**Large ribosomal subunit protein eL6 (Rpl6) in Mus musculus (entries 1 to 208 of 625)**

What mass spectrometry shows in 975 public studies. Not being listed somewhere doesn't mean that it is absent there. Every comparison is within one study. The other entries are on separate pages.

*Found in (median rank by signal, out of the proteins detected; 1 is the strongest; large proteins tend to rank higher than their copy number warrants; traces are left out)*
CGR8 cells — rank 9 of 6000 (1 study)
pluripotent stem cells — rank 21 of 7000 (1 study)
BMA3.1A7 cells — rank 33 of 5500 (1 study)
cecal submucosal edema — rank 21 of 2100 (1 study)
blood progenitor cells — rank 43 of 8300 (1 study)
neuroblastoma tumor — rank 48 of 8200 (2 studies, 43 to 54)
KP-1 cells — rank 35 of 3600 (1 study)
tenocytes — rank 48 of 6200 (1 study)
bone marrow inflammatory monocytes — rank 51 of 6700 (1 study)
intestinal crypts — rank 38 of 3800 (2 studies, 9 to 68)
anterior presomitic mesoderm — rank 57 of 7500 (1 study)
head — rank 50 of 5800 (1 study)
J774A.1 cells — rank 51 of 5900 (1 study)
somites — rank 59 of 7500 (1 study)
MH22a cells — rank 58 of 6300 (1 study)
Pfa1 embryonic fibroblasts — rank 32 of 1900 (1 study)
Pfa1 cells — rank 47 of 4100 (1 study)
reticulocytes — rank 33 of 2000 (1 study)
CLU177 cells — rank 48 of 4100 (1 study)
posterior presomitic mesoderm — rank 65 of 7400 (1 study)
pancreas — rank 42 of 2700 (5 studies, 28 to 110)
embryonic stem cells — rank 57 of 4900 (26 studies, middle half 43 to 84)
MEF cells — rank 60 of 5100 (1 study)
CD8+ T cells — rank 68 of 6500 (15 studies, middle half 57 to 130)
thymus — rank 78 of 7800 (3 studies, 66 to 160)
preCFU-E bone marrow progenitors — rank 61 of 4400 (1 study)
submandibular gland — rank 57 of 3900 (1 study)
small cell lung cancer cells — rank 70 of 5700 (1 study)
BV-2 cells — rank 74 of 6000 (5 studies, 49 to 120)
lineage-negative bone marrow cells — rank 61 of 4000 (1 study)
RAW264.7 cells (Mus musculus with Streptococcus suis) — rank 52 of 2800 (1 study)
T-cell blasts — rank 64 of 4100 (1 study)
cortical projection neurons — rank 38 of 1400 (1 study)
kidney glomerulus — rank 95 of 8800 (1 study)
cytotoxic T cells — rank 83 of 6600 (5 studies, 58 to 120)
spinal cord stem cell cultures — rank 72 of 4900 (1 study)
colon (Mus musculus with Citrobacter rodentium) — rank 75 of 4700 (1 study)
primary myoblasts — rank 78 of 5000 (2 studies, 58 to 98)
activated B cells — rank 98 of 7800 (2 studies, 43 to 150)
hematopoietic progenitor cells — rank 91 of 6600 (1 study)
preosteoclasts — rank 84 of 5600 (1 study)
Neuro-2a cells — rank 82 of 5200 (4 studies, 52 to 170)
IMG microglial cells — rank 100 of 7700 (2 studies, 96 to 100)
T cells — rank 82 of 5100 (4 studies, 59 to 110)
induced regulatory T cells — rank 71 of 3800 (1 study)
spinal cord macrophages — rank 110 of 8400 (1 study)
mIMCD-3 cells — rank 86 of 5100 (2 studies, 61 to 110)
pancreatic epithelial cells — rank 90 of 5400 (1 study)
kidney medullary cells — rank 80 of 4200 (1 study)
MutuDC cells — rank 99 of 6400 (1 study)
gastruloids — rank 88 of 5000 (1 study)
immortalized macrophages — rank 76 of 3400 (2 studies, 71 to 80)
natural killer cells — rank 88 of 4600 (2 studies, 86 to 89)
cultured microglia — rank 110 of 7000 (1 study)
naive CD8+ T cells — rank 91 of 4700 (2 studies, 73 to 110)
cardiac outflow tract — rank 110 of 6200 (1 study)
CT26 cells — rank 63 of 2100 (1 study)
preMegE bone marrow progenitors — rank 90 of 4200 (1 study)
lung tumor-derived cells — rank 59 of 1800 (1 study)
leukemia stem cells — rank 110 of 6100 (2 studies, 51 to 170)
liver-recruited macrophages — rank 95 of 4600 (1 study)
bone marrow pro/pre-B cells — rank 91 of 4200 (1 study)
Ba/F3 cells — rank 99 of 4900 (3 studies, 67 to 110)
paw skin — rank 120 of 6900 (2 studies, 94 to 140)
LM3 cells — rank 110 of 5800 (1 study)
macrophages — rank 110 of 5500 (2 studies, 85 to 130)
lung adenocarcinoma cells — rank 110 of 5500 (1 study)
dorsal root ganglion — rank 130 of 7900 (3 studies, 130 to 800)
Hoxb8 progenitor cells — rank 100 of 4800 (1 study)
γδT17 cells — rank 120 of 6100 (1 study)
immortalized bone marrow-derived macrophages — rank 100 of 4400 (5 studies, 51 to 290)
NIH-3T3 cells — rank 98 of 4100 (10 studies, middle half 74 to 110)
bEnd.3 cells — rank 110 of 5300 (2 studies, 98 to 130)
embryonic fibroblasts — rank 110 of 4800 (26 studies, middle half 63 to 160)
lens — rank 86 of 3100 (2 studies, 65 to 110)
peritoneal macrophages — rank 130 of 6800 (1 study)
fibroblasts — rank 130 of 6400 (2 studies, 120 to 130)
MIN6 cells — rank 120 of 5600 (2 studies, 88 to 150)
fetal liver HSPCs — rank 98 of 3800 (1 study)
forebrain excitatory neurons — rank 110 of 4700 (1 study)
retinal progenitor cells — rank 110 of 4700 (1 study)
E0771 cells — rank 130 of 6000 (1 study)
hematopoietic stem cells — rank 67 of 1500 (3 studies, 35 to 130)
LSK hematopoietic stem and progenitor cells — rank 67 of 1500 (1 study)
embryo — rank 130 of 5400 (2 studies, 55 to 200)
Paneth cells (Mus musculus with Salmonella enterica) — rank 120 of 4600 (1 study)
C2C12 cells — rank 140 of 6100 (2 studies, 130 to 150)
Paneth cells — rank 120 of 4600 (1 study)
blastocyst — rank 110 of 4200 (5 studies, 47 to 240)
spinal cord neural stem cells — rank 130 of 5400 (1 study)
AML12 cells — rank 120 of 4100 (3 studies, 110 to 120)
bone marrow — rank 94 of 2600 (5 studies, 44 to 280)
peritoneal exudate cells — rank 130 of 4700 (1 study)
RAW264.7 cells — rank 110 of 3800 (6 studies, 54 to 470)
naive CD4+ T cells — rank 110 of 3500 (4 studies, 47 to 190)
large intestine — rank 160 of 7300 (1 study)
Y1 cells — rank 110 of 3400 (1 study)
spleen B cells — rank 140 of 5900 (2 studies, 130 to 160)
mast cells — rank 150 of 6600 (1 study)
lymph node T cells — rank 160 of 7000 (1 study)
spleen — rank 150 of 6100 (13 studies, middle half 110 to 200)
hepatoma cells — rank 180 of 8600 (1 study)
Th2 cells — rank 160 of 7200 (2 studies, 100 to 220)
mammary tumor cells — rank 100 of 2800 (2 studies, 93 to 110)
abscess interface (Mus musculus with Staphylococcus aureus) — rank 91 of 2200 (1 study)
stomach — rank 170 of 7700 (3 studies, 170 to 230)
cortical cultures (Mus musculus with Human alphaherpesvirus 1) — rank 130 of 4100 (1 study)
osteoclasts — rank 120 of 3400 (1 study)
colon crypt stem cells — rank 80 of 1600 (1 study)
3T3-L1 adipocytes — rank 110 of 3000 (1 study)
cancer-associated fibroblasts — rank 150 of 5500 (1 study)
inhibitory forebrain neurons — rank 120 of 3800 (1 study)
bone marrow monocytes — rank 130 of 4100 (1 study)
hippocampal neurons — rank 170 of 7300 (2 studies, 160 to 190)
NSC-34 cells — rank 160 of 6300 (1 study)
kidney abscess (Mus musculus with Staphylococcus aureus) — rank 94 of 2100 (1 study)
lymph node fibroblastic reticular cells — rank 110 of 2800 (1 study)
bone marrow-derived dendritic cells (Mus musculus with Murine coronavirus) — rank 100 of 2600 (1 study)
Hepa 1-6 cells — rank 160 of 6100 (2 studies, 160 to 170)
neural progenitor cells — rank 100 of 2400 (3 studies, 12 to 120)
small intestine epithelium — rank 140 of 4200 (2 studies, 130 to 140)
back skin — rank 130 of 3600 (1 study)
adipose tissue — rank 180 of 6500 (1 study)
tail tendon — rank 110 of 2300 (1 study)
iKras PDAC cells — rank 160 of 5100 (1 study)
MPC3 cells — rank 110 of 2500 (1 study)
AML cells — rank 170 of 5600 (1 study)
neural stem cells — rank 140 of 3600 (4 studies, 28 to 270)
ileum (Mus musculus with Schistosoma mansoni) — rank 75 of 1100 (1 study)
intestinal crypt (Paneth cell-enriched) — rank 73 of 1000 (1 study)
colon secretory progenitor cells — rank 78 of 1100 (1 study)
splenic red pulp macrophages — rank 190 of 6400 (1 study)
spermatocytes — rank 190 of 7000 (1 study)
calvarial osteoblasts — rank 160 of 4800 (1 study)
marginal zone B cells — rank 160 of 4900 (1 study)
C2C12 myoblasts — rank 97 of 1700 (1 study)
splenic marginal zone B cells — rank 160 of 4900 (1 study)
Hoxb8-FL cells — rank 120 of 2600 (1 study)
type II pneumocytes — rank 96 of 1600 (1 study)
GT1-7 cells — rank 150 of 3700 (1 study)
glomeruli — rank 240 of 9700 (1 study)
pancreatic islets — rank 180 of 5500 (7 studies, 71 to 500)
blood basophils — rank 150 of 3700 (1 study)
intestinal organoids — rank 170 of 4600 (3 studies, 72 to 170)
intestinal epithelial cells — rank 210 of 7300 (1 study)
spermatogonia — rank 190 of 5900 (2 studies, 180 to 200)
colonic mucus — rank 100 of 1500 (1 study)
granulosa cells — rank 150 of 3200 (1 study)
colon absorptive progenitor cells — rank 100 of 1600 (1 study)
calvaria — rank 180 of 4600 (1 study)
Th17 cells — rank 180 of 4600 (2 studies, 68 to 280)
kidney tubules — rank 200 of 6100 (2 studies, 190 to 220)
NCU10K cells — rank 160 of 3600 (1 study)
embryonic cerebral cortex — rank 210 of 6200 (2 studies, 180 to 230)
cardiac endothelial cells — rank 120 of 2100 (1 study)
neocortex — rank 190 of 5100 (1 study)
small intestine — rank 190 of 5200 (3 studies, 48 to 340)
colon epithelium (Mus musculus with Citrobacter rodentium) — rank 220 of 6300 (1 study)
muscle stem cells — rank 210 of 5900 (2 studies, 130 to 290)
forepaw — rank 160 of 3500 (1 study)
kidney cortex — rank 120 of 1800 (1 study)
gonadal white adipocytes — rank 240 of 7600 (1 study)
N9 microglia — rank 230 of 6300 (1 study)
sublingual gland — rank 180 of 3900 (1 study)
cortical neurons — rank 200 of 4900 (9 studies, middle half 170 to 270)
cortical cultures — rank 150 of 2700 (2 studies, 140 to 170)
KPK cells — rank 180 of 3700 (1 study)
primary neurons — rank 210 of 5000 (2 studies, 100 to 310)
proximal colon — rank 230 of 5900 (1 study)
cortical thymic epithelial cells — rank 160 of 2900 (1 study)
pancreatic cancer cells — rank 250 of 7100 (1 study)
B cells — rank 230 of 6000 (3 studies, 140 to 420)
muscle satellite cells — rank 150 of 2700 (1 study)
jejunum — rank 200 of 4500 (4 studies, 92 to 260)
CD4+ T cells — rank 230 of 6100 (9 studies, middle half 200 to 300)
distal colon — rank 230 of 6000 (1 study)
activated CD4+ T cells — rank 200 of 4600 (2 studies, 200 to 210)
cecum — rank 200 of 4200 (1 study)
pancreatic cancer organoids — rank 220 of 5100 (1 study)
splenic CD4+ T cells — rank 130 of 1700 (1 study)
alveolar macrophages — rank 200 of 4000 (1 study)
midbrain — rank 220 of 5100 (1 study)
microglia — rank 240 of 5600 (10 studies, middle half 160 to 410)
MC3T3 cells — rank 69 of 480 (1 study)
bone marrow-derived dendritic cells — rank 170 of 2900 (2 studies, 130 to 210)
Hoxb8-derived macrophages — rank 230 of 5100 (2 studies, 190 to 270)
glomerulus — rank 210 of 4200 (5 studies, 87 to 340)
neural retina — rank 260 of 6200 (2 studies, 230 to 280)
C2C12 myotubes — rank 200 of 3700 (4 studies, 120 to 350)
B16 cells — rank 240 of 5600 (1 study)
reprogrammed hepatocytes — rank 200 of 3800 (1 study)
bone marrow-derived macrophages — rank 200 of 3600 (13 studies, middle half 130 to 550)
hippocampal CA pyramidal cell layer — rank 200 of 3800 (1 study)
B16-F10 cells — rank 280 of 7400 (1 study)
EpH4 cells — rank 140 of 1800 (1 study)
mesangial cells — rank 200 of 3500 (1 study)
colon — rank 200 of 3300 (12 studies, middle half 180 to 270)
peritoneal mast cells — rank 240 of 4700 (1 study)
prostate — rank 200 of 3100 (2 studies, 150 to 240)
lung tumor — rank 250 of 5000 (2 studies, 240 to 260)
gastric epithelial cells — rank 240 of 4400 (1 study)
back skin dermis — rank 160 of 1900 (1 study)
gonadal adipose tissue — rank 290 of 6400 (1 study)
LLC cells — rank 270 of 5500 (1 study)
glomerular endothelial cells — rank 230 of 4000 (1 study)
RIL-175 cells — rank 160 of 1900 (1 study)
bone marrow neutrophils — rank 220 of 3700 (4 studies, 82 to 440)
colon enterocytes — rank 140 of 1500 (1 study)